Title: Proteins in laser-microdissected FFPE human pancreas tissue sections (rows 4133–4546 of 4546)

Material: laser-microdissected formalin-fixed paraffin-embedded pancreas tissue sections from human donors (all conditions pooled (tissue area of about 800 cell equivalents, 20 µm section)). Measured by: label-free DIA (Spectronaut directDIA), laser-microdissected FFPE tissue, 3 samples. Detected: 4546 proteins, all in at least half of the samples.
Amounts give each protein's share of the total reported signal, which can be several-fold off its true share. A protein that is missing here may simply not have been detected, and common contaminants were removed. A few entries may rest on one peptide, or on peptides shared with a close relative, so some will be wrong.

  PRRC2A Protein PRRC2A	24 ppm
  USP4 Ubiquitin carboxyl-terminal hydrolase 4	24 ppm
  SST Somatostatin	24 ppm
  NCOA5 Nuclear receptor coactivator 5	24 ppm
  NUMB Protein numb homolog	24 ppm
  MTA3 Metastasis-associated protein MTA3	24 ppm
  CLPB Mitochondrial disaggregase	24 ppm
  BIN1 Myc box-dependent-interacting protein 1	24 ppm
  MON1A Vacuolar fusion protein MON1 homolog A	24 ppm
  DUSP3 Dual specificity protein phosphatase 3	24 ppm
  VWA5B2 von Willebrand factor A domain-containing protein 5B2	24 ppm
  NFATC2 Nuclear factor of activated T-cells, cytoplasmic 2	24 ppm, found in 2 of 3
  POLR2J/POLR2J2/POLR2J3 DNA-directed RNA polymerase II subunit RPB11-a	24 ppm
  MEF2D Myocyte-specific enhancer factor 2D	24 ppm
  VIRMA Protein virilizer homolog	24 ppm
  ITFG1 T-cell immunomodulatory protein	24 ppm
  NF2 Merlin	24 ppm
  EEPD1 Endonuclease/exonuclease/phosphatase family domain-containing protein 1	24 ppm
  DDX56 Probable ATP-dependent RNA helicase DDX56	24 ppm, found in 2 of 3
  QPCT Glutaminyl-peptide cyclotransferase	24 ppm
  LTBP2 Latent-transforming growth factor beta-binding protein 2	24 ppm, found in 2 of 3
  ARHGAP45 Rho GTPase-activating protein 45	23 ppm, found in 2 of 3
  GLRX5 Glutaredoxin-related protein 5, mitochondrial	23 ppm
  HDGFL2 Hepatoma-derived growth factor-related protein 2	23 ppm
  TMEM126A Transmembrane protein 126A	23 ppm
  LMTK2 Serine/threonine-protein kinase LMTK2	23 ppm
  ZNF207 BUB3-interacting and GLEBS motif-containing protein ZNF207	23 ppm
  ATAD3B ATPase family AAA domain-containing protein 3B	23 ppm
  MAVS Mitochondrial antiviral-signaling protein	23 ppm
  PPP1R1B Protein phosphatase 1 regulatory subunit 1B	23 ppm
  USP53 Ubiquitin carboxyl-terminal hydrolase 53	23 ppm
  Mgu Uroporphyrinogen-III synthase	23 ppm
  KIF3B Kinesin-like protein KIF3B	23 ppm
  PLXDC1 Plexin domain-containing protein 1	23 ppm
  GIMAP4 GTPase IMAP family member 4	23 ppm
  CWF19L1 CWF19-like protein 1	23 ppm, found in 2 of 3
  MMP14 Matrix metalloproteinase-14	23 ppm
  TXLNA Alpha-taxilin	23 ppm
  NFXL1 NF-X1-type zinc finger protein NFXL1	23 ppm
  FMO5 Flavin-containing monooxygenase 5	23 ppm
  RAB43 Ras-related protein Rab-43	23 ppm
  BCKDHB 2-oxoisovalerate dehydrogenase subunit beta, mitochondrial	23 ppm
  EVPL Envoplakin	23 ppm, found in 2 of 3
  PLVAP Plasmalemma vesicle-associated protein	23 ppm
  JMJD6 Bifunctional arginine demethylase and lysyl-hydroxylase JMJD6	22 ppm
  NCEH1 Neutral cholesterol ester hydrolase 1	22 ppm
  TRAIP E3 ubiquitin-protein ligase TRAIP	22 ppm
  SHANK3 SH3 and multiple ankyrin repeat domains protein 3	22 ppm, found in 2 of 3
  EGLN1/EGLN3 Egl nine homolog 1	22 ppm
  RNF123 E3 ubiquitin-protein ligase RNF123	22 ppm, found in 2 of 3
  HBS1L HBS1-like protein	22 ppm
  PANK1/PANK2/PANK3 Pantothenate kinase 1	22 ppm
  AKTIP AKT-interacting protein	22 ppm
  RASA1 Ras GTPase-activating protein 1	22 ppm
  AAR2 Protein AAR2 homolog	22 ppm
  BRSK2 Serine/threonine-protein kinase BRSK2	22 ppm
  KDF1 Keratinocyte differentiation factor 1	22 ppm
  ZMIZ2/ZMIZ1 Zinc finger MIZ domain-containing protein 2	22 ppm, found in 2 of 3
  MAGED4 Melanoma-associated antigen D4	22 ppm
  AGPS Alkyldihydroxyacetonephosphate synthase, peroxisomal	22 ppm
  LUZP1 Leucine zipper protein 1	22 ppm
  BST2 Bone marrow stromal antigen 2	22 ppm
  AGAP1 Arf-GAP with GTPase, ANK repeat and PH domain-containing protein 1	22 ppm
  AKR1C2 Aldo-keto reductase family 1 member C2	22 ppm
  S100A16 Protein S100-A16	22 ppm
  RPUSD2 Pseudouridylate synthase RPUSD2	22 ppm
  UEVLD Ubiquitin-conjugating enzyme E2 variant 3	22 ppm
  MEAK7 MTOR-associated protein MEAK7	22 ppm
  ZC3H4 Zinc finger CCCH domain-containing protein 4	22 ppm
  ABCB10 ATP-binding cassette sub-family B member 10, mitochondrial	22 ppm
  PRKAB1 5'-AMP-activated protein kinase subunit beta-1	22 ppm
  PLBD2 Putative phospholipase B-like 2	22 ppm
  DCAF11 DDB1- and CUL4-associated factor 11	22 ppm
  EIF4G3 Eukaryotic translation initiation factor 4 gamma 3	22 ppm
  SMOC2 SPARC-related modular calcium-binding protein 2	22 ppm
  SYNE1 Nesprin-1	22 ppm
  MAGED2 Melanoma-associated antigen D2	22 ppm
  PPWD1 Peptidylprolyl isomerase domain and WD repeat-containing protein 1	21 ppm, found in 2 of 3
  TMEM201 Transmembrane protein 201	21 ppm
  RSRC2 Arginine/serine-rich coiled-coil protein 2	21 ppm
  NDUFS7 NADH dehydrogenase [ubiquinone] iron-sulfur protein 7, mitochondrial	21 ppm
  CHGA Chromogranin-A	21 ppm
  FAHD2B/FAHD2A Oxaloacetate tautomerase FAHD2B, mitochondrial	21 ppm
  ELOA Elongin-A	21 ppm
  MAD1L1 Mitotic spindle assembly checkpoint protein MAD1	21 ppm
  SUPT7L STAGA complex 65 subunit gamma	21 ppm, found in 2 of 3
  CEP131 Centrosomal protein of 131 kDa	21 ppm
  JAK1 Tyrosine-protein kinase JAK1	21 ppm
  AP2S1 AP-2 complex subunit sigma	21 ppm
  PAK4 Serine/threonine-protein kinase PAK 4	21 ppm, found in 2 of 3
  DHX57 Putative ATP-dependent RNA helicase DHX57	21 ppm
  EHMT2 Histone-lysine N-methyltransferase EHMT2	21 ppm
  DEF6 Differentially expressed in FDCP 6 homolog	21 ppm
  TMA16 Translation machinery-associated protein 16	21 ppm
  NOMO3/NOMO2 BOS complex subunit NOMO3	21 ppm, found in 2 of 3
  MBP Myelin basic protein	21 ppm
  HPCAL1 Hippocalcin-like protein 1	21 ppm
  ACP6 Lysophosphatidic acid phosphatase type 6	21 ppm
  HMCES Abasic site processing protein HMCES	20 ppm
  SENP3 Sentrin-specific protease 3	20 ppm
  PPID Peptidyl-prolyl cis-trans isomerase D	20 ppm
  DUSP12 Dual specificity protein phosphatase 12	20 ppm
  NEXN Nexilin	20 ppm
  TPMT Thiopurine S-methyltransferase	20 ppm
  BECN1 Beclin-1	20 ppm
  YIF1B Protein YIF1B	20 ppm
  PHLDB2 Pleckstrin homology-like domain family B member 2	20 ppm
  EXOSC6 Exosome complex component MTR3	20 ppm
  DOCK1 Dedicator of cytokinesis protein 1	20 ppm
  PDK1 [Pyruvate dehydrogenase (acetyl-transferring)] kinase isozyme 1, mitochondrial	20 ppm
  CDC42 Cell division control protein 42 homolog	20 ppm
  CASKIN2 Caskin-2	20 ppm
  DEGS1 Sphingolipid delta(4)-desaturase DES1	20 ppm, found in 2 of 3
  DCTPP1 dCTP pyrophosphatase 1	20 ppm
  XYLB Xylulose kinase	20 ppm
  AKAP12 A-kinase anchor protein 12	20 ppm
  SCGB1D2 Secretoglobin family 1D member 2	20 ppm, found in 2 of 3
  SFN 14-3-3 protein sigma	20 ppm, found in 2 of 3
  FMR1 Fragile X messenger ribonucleoprotein 1	20 ppm
  AGBL3 Cytosolic carboxypeptidase 3	20 ppm, found in 2 of 3
  CYS1 Cystin-1	20 ppm, found in 2 of 3
  ZGPAT Zinc finger CCCH-type with G patch domain-containing protein	20 ppm, found in 2 of 3
  CLC Galectin-10	20 ppm, found in 2 of 3
  SFT2D3 Vesicle transport protein SFT2C	19 ppm
  THADA tRNA (32-2'-O)-methyltransferase regulator THADA	19 ppm, found in 2 of 3
  RSPRY1 RING finger and SPRY domain-containing protein 1	19 ppm
  INTS14 Integrator complex subunit 14	19 ppm
  MAP2K1 Dual specificity mitogen-activated protein kinase kinase 1	19 ppm
  NEU2 Sialidase-2	19 ppm
  YAP1 Transcriptional coactivator YAP1	19 ppm
  NSDHL Sterol-4-alpha-carboxylate 3-dehydrogenase, decarboxylating	19 ppm
  NOS3 Nitric oxide synthase 3	19 ppm
  APOOL MICOS complex subunit MIC27	19 ppm
  SMARCD3 SWI/SNF-related matrix-associated actin-dependent regulator of chromatin subfamily D member 3	19 ppm
  SAP18 Histone deacetylase complex subunit SAP18	19 ppm
  CHGB Secretogranin-1	19 ppm, found in 2 of 3
  METTL26 Methyltransferase-like 26	19 ppm
  IGSF1 Immunoglobulin superfamily member 1	19 ppm, found in 2 of 3
  TBL3 Transducin beta-like protein 3	19 ppm
  OTC Ornithine transcarbamylase, mitochondrial	19 ppm, found in 2 of 3
  ANKS1A Ankyrin repeat and SAM domain-containing protein 1A	19 ppm
  MUC16 Mucin-16	19 ppm, found in 2 of 3
  TERF2 Telomeric repeat-binding factor 2	19 ppm
  SRP19 Signal recognition particle 19 kDa protein	19 ppm, found in 2 of 3
  FCF1 rRNA-processing protein FCF1 homolog	19 ppm
  BAG2 BAG family molecular chaperone regulator 2	19 ppm
  MGMT Methylated-DNA--protein-cysteine methyltransferase	18 ppm
  MST1R Macrophage-stimulating protein receptor	18 ppm, found in 2 of 3
  RWDD1 RWD domain-containing protein 1	18 ppm
  NFIB Nuclear factor 1 B-type	18 ppm
  SIRT5 NAD-dependent protein deacylase sirtuin-5, mitochondrial	18 ppm
  PPFIBP2 Liprin-beta-2	18 ppm
  RBSN Rabenosyn-5	18 ppm
  ALG3 Dol-P-Man:Man(5)GlcNAc(2)-PP-Dol alpha-1,3-mannosyltransferase	18 ppm
  EEF1A2 Elongation factor 1-alpha 2	18 ppm
  CTSC Dipeptidyl peptidase 1	18 ppm
  SLC41A3 Solute carrier family 41 member 3	18 ppm
  WDR83OS PAT complex subunit Asterix	18 ppm
  SERPINA4 Kallistatin	18 ppm
  TBL1X/TBL1Y/TBL1XR1 F-box-like/WD repeat-containing protein TBL1X	18 ppm
  NVL Nuclear valosin-containing protein-like	18 ppm
  CASP4/CASP12 Caspase-4	18 ppm
  ZNF24 Zinc finger protein 24	18 ppm
  PTMA Prothymosin alpha	18 ppm
  CLASP2 CLIP-associating protein 2	18 ppm
  DNAJB2 DnaJ homolog subfamily B member 2	18 ppm
  SLC35F6 Solute carrier family 35 member F6	18 ppm
  APTX Aprataxin	18 ppm
  WASHC4 WASH complex subunit 4	17 ppm
  PTF1A Pancreas transcription factor 1 subunit alpha	17 ppm
  WDR26 WD repeat-containing protein 26	17 ppm, found in 2 of 3
  OLFML3 Olfactomedin-like protein 3	17 ppm
  CNN2 Calponin-2	17 ppm
  KYAT1 Kynurenine--oxoglutarate transaminase 1	17 ppm
  B3GALNT2 UDP-GalNAc:beta-1,3-N-acetylgalactosaminyltransferase 2	17 ppm, found in 2 of 3
  NAT1 Arylamine N-acetyltransferase 1	17 ppm, found in 2 of 3
  WDR43 WD repeat-containing protein 43	17 ppm
  PPY Pancreatic polypeptide prohormone	17 ppm
  RECQL ATP-dependent DNA helicase Q1	17 ppm
  NIFK MKI67 FHA domain-interacting nucleolar phosphoprotein	17 ppm
  PEX3 Peroxisomal biogenesis factor 3	17 ppm
  CAVIN3 Caveolae-associated protein 3	17 ppm
  RAB21 Ras-related protein Rab-21	17 ppm
  ATRX Transcriptional regulator ATRX	17 ppm
  NUDT1 Oxidized purine nucleoside triphosphate hydrolase	17 ppm
  SH3D19 SH3 domain-containing protein 19	17 ppm
  MLF2 Myeloid leukemia factor 2	16 ppm
  RREB1 Ras-responsive element-binding protein 1	16 ppm, found in 2 of 3
  EFEMP1 EGF-containing fibulin-like extracellular matrix protein 1	16 ppm, found in 2 of 3
  CMIP C-Maf-inducing protein	16 ppm, found in 2 of 3
  TPD52 Tumor protein D52	16 ppm, found in 2 of 3
  ANGPT2 Angiopoietin-2	16 ppm, found in 2 of 3
  RBM47 RNA-binding protein 47	16 ppm
  ENOPH1 Enolase-phosphatase E1	16 ppm, found in 2 of 3
  SDCCAG8 Serologically defined colon cancer antigen 8	16 ppm
  PSMG1 Proteasome assembly chaperone 1	16 ppm
  TRMT112 Multifunctional methyltransferase subunit TRM112-like protein	16 ppm
  AMH Muellerian-inhibiting factor	16 ppm, found in 2 of 3
  RAB28 Ras-related protein Rab-28	16 ppm
  L2HGDH L-2-hydroxyglutarate dehydrogenase, mitochondrial	16 ppm
  TAF10 Transcription initiation factor TFIID subunit 10	16 ppm
  KPNA1 Importin subunit alpha-5	16 ppm
  HMGN1 Non-histone chromosomal protein HMG-14	16 ppm
  DYRK1A Dual specificity tyrosine-phosphorylation-regulated kinase 1A	16 ppm
  ZNFX1 NFX1-type zinc finger-containing protein 1	16 ppm
  MRPL16 Large ribosomal subunit protein uL16m	16 ppm, found in 2 of 3
  TMTC3 Protein O-mannosyl-transferase TMTC3	16 ppm
  MBOAT7 Membrane-bound acylglycerophosphatidylinositol O-acyltransferase MBOAT7	16 ppm, found in 2 of 3
  NAA20 N-alpha-acetyltransferase 20	15 ppm
  ARMC6 Armadillo repeat-containing protein 6	15 ppm
  AKAP8 A-kinase anchor protein 8	15 ppm
  NEDD4L E3 ubiquitin-protein ligase NEDD4-like	15 ppm
  STING1 Stimulator of interferon genes protein	15 ppm
  CCDC8 Coiled-coil domain-containing protein 8	15 ppm
  MPC2 Mitochondrial pyruvate carrier 2	15 ppm
  RRP1 Ribosomal RNA processing protein 1 homolog A	15 ppm
  PTPRN Receptor-type tyrosine-protein phosphatase-like N	15 ppm, found in 2 of 3
  YIF1A Protein YIF1A	15 ppm
  JAGN1 Protein jagunal homolog 1	15 ppm
  NDUFA11 NADH dehydrogenase [ubiquinone] 1 alpha subcomplex subunit 11	15 ppm
  MIB2 E3 ubiquitin-protein ligase MIB2	15 ppm
  NOM1 Nucleolar MIF4G domain-containing protein 1	15 ppm, found in 2 of 3
  FBLN2 Fibulin-2	15 ppm
  SERPINA12 Serpin A12	15 ppm, found in 2 of 3
  SOD1 Superoxide dismutase [Cu-Zn]	15 ppm
  RBMX2 RNA-binding motif protein, X-linked 2	15 ppm
  ATXN2 Ataxin-2	15 ppm
  PCM1 Pericentriolar material 1 protein	15 ppm, found in 2 of 3
  MRPL50 Large ribosomal subunit protein mL50	15 ppm
  TMA7 Translation machinery-associated protein 7	15 ppm
  TCIRG1 V-type proton ATPase 116 kDa subunit a 3	14 ppm
  NOSIP Nitric oxide synthase-interacting protein	14 ppm
  ANAPC1 Anaphase-promoting complex subunit 1	14 ppm
  RMDN2 Regulator of microtubule dynamics protein 2	14 ppm
  FERMT3 Fermitin family homolog 3	14 ppm
  OSBPL9 Oxysterol-binding protein-related protein 9	14 ppm, found in 2 of 3
  LRRC41 Leucine-rich repeat-containing protein 41	14 ppm
  PIK3CD Phosphatidylinositol 4,5-bisphosphate 3-kinase catalytic subunit delta isoform	14 ppm
  SGPP1 Sphingosine-1-phosphate phosphatase 1	14 ppm
  RPA3 Replication protein A 14 kDa subunit	14 ppm, found in 2 of 3
  LCMT1 Leucine carboxyl methyltransferase 1	14 ppm
  WDR6 tRNA (34-2'-O)-methyltransferase regulator WDR6	14 ppm
  MORC2 ATPase MORC2	14 ppm, found in 2 of 3
  ARL6 ADP-ribosylation factor-like protein 6	14 ppm
  FAM8A1 Protein FAM8A1	14 ppm
  NSUN5 28S rRNA (cytosine-C(5))-methyltransferase	14 ppm
  FHOD1 FH1/FH2 domain-containing protein 1	14 ppm
  GNAQ Guanine nucleotide-binding protein G(q) subunit alpha	14 ppm
  TATDN3 Deoxyribonuclease TATDN3	14 ppm
  SAP130 Histone deacetylase complex subunit SAP130	14 ppm
  VGF Neurosecretory protein VGF	14 ppm, found in 2 of 3
  UBE3C Ubiquitin-protein ligase E3C	14 ppm
  SLC44A1 Choline transporter-like protein 1	14 ppm
  FBXO7 F-box only protein 7	14 ppm
  ROBO1 Roundabout homolog 1	14 ppm
  USP32 Ubiquitin carboxyl-terminal hydrolase 32	14 ppm
  PDE2A cGMP-dependent 3',5'-cyclic phosphodiesterase	14 ppm
  ACSM3 Acyl-coenzyme A synthetase ACSM3, mitochondrial	14 ppm
  SPAST Spastin	13 ppm
  PATJ InaD-like protein	13 ppm
  SNX32 Sorting nexin-32	13 ppm, found in 2 of 3
  SLC20A2 Sodium-dependent phosphate transporter 2	13 ppm
  TUFT1 Tuftelin	13 ppm, found in 2 of 3
  SMTN Smoothelin	13 ppm, found in 2 of 3
  NUPR1 Nuclear protein 1	13 ppm
  AKAP8L A-kinase anchor protein 8-like	13 ppm, found in 2 of 3
  NCCRP1 F-box only protein 50	13 ppm, found in 2 of 3
  DYRK1B Dual specificity tyrosine-phosphorylation-regulated kinase 1B	13 ppm
  THEMIS2 Protein THEMIS2	13 ppm
  TREX1 Three-prime repair exonuclease 1	13 ppm
  NELFCD Negative elongation factor C/D	13 ppm
  WDR5 WD repeat-containing protein 5	13 ppm
  CENPV Centromere protein V	13 ppm
  BANF1 Barrier-to-autointegration factor	13 ppm
  CLIC6 Chloride intracellular channel protein 6	13 ppm
  MFN1 Mitofusin-1	13 ppm
  LANCL1 Glutathione S-transferase LANCL1	12 ppm
  PARVB Beta-parvin	12 ppm
  C11orf98 Uncharacterized protein C11orf98	12 ppm
  KIF12 Kinesin-like protein KIF12	12 ppm, found in 2 of 3
  RGS10 Regulator of G-protein signaling 10	12 ppm
  PTPRN2 Receptor-type tyrosine-protein phosphatase N2	12 ppm
  EIF1 Eukaryotic translation initiation factor 1	12 ppm, found in 2 of 3
  CASTOR1 Cytosolic arginine sensor for mTORC1 subunit 1	12 ppm
  PTPRS Receptor-type tyrosine-protein phosphatase S	12 ppm
  RALBP1 RalA-binding protein 1	12 ppm, found in 2 of 3
  MEPCE 7SK snRNA methylphosphate capping enzyme	12 ppm
  FABP4 Fatty acid-binding protein, adipocyte	12 ppm
  HK3 Hexokinase-3	12 ppm
  SAFB Scaffold attachment factor B1	12 ppm
  COMMD4 COMM domain-containing protein 4	12 ppm, found in 2 of 3
  EIPR1 EARP and GARP complex-interacting protein 1	12 ppm
  SMARCA1 SWI/SNF-related matrix-associated actin-dependent regulator of chromatin subfamily A member 1	12 ppm
  LGALSL Galectin-related protein	12 ppm
  NISCH Nischarin	12 ppm
  EYA3 Protein phosphatase EYA3	12 ppm
  TNC Tenascin	11 ppm
  TMEM30A Cell cycle control protein 50A	11 ppm
  HGD Homogentisate 1,2-dioxygenase	11 ppm
  FAM161B Protein FAM161B	11 ppm
  RFC5 Replication factor C subunit 5	11 ppm
  PLD2 Phospholipase D2	11 ppm, found in 2 of 3
  NPY Pro-neuropeptide Y	11 ppm
  ARFGEF3 Brefeldin A-inhibited guanine nucleotide-exchange protein 3	11 ppm
  TCEAL2 Transcription elongation factor A protein-like 2	11 ppm
  RNASE7 Ribonuclease 7	11 ppm, found in 2 of 3
  UQCRH Cytochrome b-c1 complex subunit 6, mitochondrial	11 ppm, found in 2 of 3
  FAAH2 Fatty-acid amide hydrolase 2	11 ppm, found in 2 of 3
  DCTN6 Dynactin subunit 6	11 ppm
  ITIH4 Inter-alpha-trypsin inhibitor heavy chain H4	11 ppm
  GNAI1 Guanine nucleotide-binding protein G(i) subunit alpha-1	11 ppm
  RAB11FIP1 Rab11 family-interacting protein 1	11 ppm
  OSBPL1A Oxysterol-binding protein-related protein 1	10 ppm, found in 2 of 3
  PEX11B Peroxisomal membrane protein 11B	10 ppm, found in 2 of 3
  PIK3C2B Phosphatidylinositol 4-phosphate 3-kinase C2 domain-containing subunit beta	10 ppm, found in 2 of 3
  SAP30 Histone deacetylase complex subunit SAP30	10 ppm, found in 2 of 3
  KHDRBS3 KH domain-containing, RNA-binding, signal transduction-associated protein 3	9.9 ppm, found in 2 of 3
  ABT1 Activator of basal transcription 1	9.9 ppm
  POLR1F DNA-directed RNA polymerase I subunit RPA43	9.8 ppm, found in 2 of 3
  WTAP Pre-mRNA-splicing regulator WTAP	9.8 ppm
  TATDN1 Deoxyribonuclease TATDN1	9.8 ppm
  RANBP9 Ran-binding protein 9	9.5 ppm
  TMEM238 Transmembrane protein 238	9.5 ppm
  MAN1A1 Mannosyl-oligosaccharide 1,2-alpha-mannosidase IA	9.5 ppm, found in 2 of 3
  LIMS1 LIM and senescent cell antigen-like-containing domain protein 1	9.3 ppm
  GBP1 Guanylate-binding protein 1	9.2 ppm
  STK4 Serine/threonine-protein kinase 4	9.2 ppm
  FRY Protein furry homolog	9.2 ppm
  ABHD2 Monoacylglycerol lipase ABHD2	9.1 ppm
  RAMACL/RAMAC RNA guanine-N7 methyltransferase-activating subunit-like protein	9.1 ppm
  SMAP Small acidic protein	9 ppm
  IKBKG NF-kappa-B essential modulator	9 ppm
  MTMR6 Phosphatidylinositol-3,5-bisphosphate 3-phosphatase MTMR6	9 ppm
  PCSK2 Neuroendocrine convertase 2	9 ppm, found in 2 of 3
  RICTOR Rapamycin-insensitive companion of mTOR	8.9 ppm
  CDC20B Cell division cycle protein 20 homolog B	8.8 ppm, found in 2 of 3
  UBE2M NEDD8-conjugating enzyme Ubc12	8.8 ppm
  HERC4 Probable E3 ubiquitin-protein ligase HERC4	8.8 ppm
  THBS4/COMP Thrombospondin-4	8.8 ppm, found in 2 of 3
  ALPL Alkaline phosphatase, tissue-nonspecific isozyme	8.8 ppm, found in 2 of 3
  SCPEP1 Retinoid-inducible serine carboxypeptidase	8.7 ppm, found in 2 of 3
  MX1/MX2 Interferon-induced GTP-binding protein Mx1	8.7 ppm, found in 2 of 3
  PDZK1 Na(+)/H(+) exchange regulatory cofactor NHE-RF3	8.6 ppm
  TMEM14C Transmembrane protein 14C	8.5 ppm
  BOD1L1 Biorientation of chromosomes in cell division protein 1-like 1	8.3 ppm
  BCAS2 Pre-mRNA-splicing factor SPF27	8.2 ppm, found in 2 of 3
  RPL7L1 Ribosomal protein uL30-like	8.2 ppm, found in 2 of 3
  ECE1 Endothelin-converting enzyme 1	8.1 ppm
  MAPK15 Mitogen-activated protein kinase 15	8.1 ppm, found in 2 of 3
  CTHRC1 Collagen triple helix repeat-containing protein 1	8 ppm, found in 2 of 3
  TLE5 TLE family member 5	8 ppm, found in 2 of 3
  AHSG Alpha-2-HS-glycoprotein	8 ppm, found in 2 of 3
  STRN3 Striatin-3	7.9 ppm, found in 2 of 3
  RIOX2 Ribosomal oxygenase 2	7.9 ppm
  CCDC28A Coiled-coil domain-containing protein 28A	7.9 ppm
  PIK3CB Phosphatidylinositol 4,5-bisphosphate 3-kinase catalytic subunit beta isoform	7.4 ppm
  RAB9A Ras-related protein Rab-9A	7.4 ppm, found in 2 of 3
  UACA Uveal autoantigen with coiled-coil domains and ankyrin repeats	7.2 ppm, found in 2 of 3
  TNRC18 Trinucleotide repeat-containing gene 18 protein	7 ppm
  SDCBP Syntenin-1	6.9 ppm, found in 2 of 3
  UBQLN2 Ubiquilin-2	6.9 ppm
  SCAP Sterol regulatory element-binding protein cleavage-activating protein	6.7 ppm
  PHF8 Histone lysine demethylase PHF8	6.7 ppm, found in 2 of 3
  PGC Gastricsin	6.7 ppm, found in 2 of 3
  MPLKIP M-phase-specific PLK1-interacting protein	6.6 ppm
  SEZ6L2 Seizure 6-like protein 2	6.5 ppm
  SELENOT Thioredoxin reductase-like selenoprotein T	6.4 ppm
  ARHGEF7 Rho guanine nucleotide exchange factor 7	6.4 ppm
  MPP7 MAGUK p55 subfamily member 7	6.2 ppm, found in 2 of 3
  TMEM87A Transmembrane protein 87A	6.1 ppm
  OXR1 Oxidation resistance protein 1	5.9 ppm
  REPS2 RalBP1-associated Eps domain-containing protein 2	5.9 ppm
  EPDR1 Mammalian ependymin-related protein 1	5.9 ppm
  NCOR2 Nuclear receptor corepressor 2	5.9 ppm
  BSDC1 BSD domain-containing protein 1	5.8 ppm
  PHF20L1 PHD finger protein 20-like protein 1	5.8 ppm
  TSC1 Hamartin	5.8 ppm
  MAP1A Microtubule-associated protein 1A	5.7 ppm, found in 2 of 3
  ANKRD13A Ankyrin repeat domain-containing protein 13A	5.7 ppm
  SCAMP1 Secretory carrier-associated membrane protein 1	5.5 ppm, found in 2 of 3
  SCGB2A2 Mammaglobin-A	5.5 ppm, found in 2 of 3
  ZNF292 Zinc finger protein 292	5.5 ppm
  PDE12 2',5'-phosphodiesterase 12	5.5 ppm
  PAIP1 Polyadenylate-binding protein-interacting protein 1	5.2 ppm, found in 2 of 3
  ZSWIM8 Zinc finger SWIM domain-containing protein 8	5.2 ppm, found in 2 of 3
  TRUB1 Pseudouridylate synthase TRUB1	5 ppm
  HEATR3 HEAT repeat-containing protein 3	4.9 ppm
  INA Alpha-internexin	4.7 ppm, found in 2 of 3
  MIDEAS Mitotic deacetylase-associated SANT domain protein	4.4 ppm, found in 2 of 3
  CLSTN1 Calsyntenin-1	4.4 ppm, found in 2 of 3
  PDRG1 p53 and DNA damage-regulated protein 1	4.3 ppm, found in 2 of 3
  C8orf82 UPF0598 protein C8orf82	4.2 ppm
  SIRPA/SIRPB1 Tyrosine-protein phosphatase non-receptor type substrate 1	4 ppm, found in 2 of 3
  GOLPH3 Golgi phosphoprotein 3	4 ppm, found in 2 of 3
  GGA1 ADP-ribosylation factor-binding protein GGA1	4 ppm, found in 2 of 3
  TNFAIP2 Tumor necrosis factor alpha-induced protein 2	3.9 ppm, found in 2 of 3
  GATAD2A Transcriptional repressor p66-alpha	3.8 ppm, found in 2 of 3
  SELENOS Selenoprotein S	3.7 ppm
  IFT81 Intraflagellar transport protein 81 homolog	3.6 ppm
  KIAA1549 UPF0606 protein KIAA1549	3.5 ppm, found in 2 of 3
  CXADR Coxsackievirus and adenovirus receptor	3.4 ppm
  BLOC1S5 Biogenesis of lysosome-related organelles complex 1 subunit 5	3.3 ppm
  TBC1D4 TBC1 domain family member 4	2.8 ppm
  PPP1R10 Serine/threonine-protein phosphatase 1 regulatory subunit 10	2.8 ppm, found in 2 of 3
  SPECC1L Cytospin-A	2.5 ppm
  BCCIP BRCA2 and CDKN1A-interacting protein	2.5 ppm, found in 2 of 3
  TRAPPC8 Trafficking protein particle complex subunit 8	2.3 ppm
  DAGLA Diacylglycerol lipase-alpha	2 ppm, found in 2 of 3
  ZSCAN5C Zinc finger and SCAN domain-containing protein 5C	0.96 ppm, found in 2 of 3
  SDF4 45 kDa calcium-binding protein	0.18 ppm
  ZNF729/ZNF99 Zinc finger protein 729	0.091 ppm
  DHX8 ATP-dependent RNA helicase DHX8	0.055 ppm, found in 2 of 3
  ADISSP Adipose-secreted signaling protein	0.037 ppm
  PTPRG Receptor-type tyrosine-protein phosphatase gamma	0.031 ppm, found in 2 of 3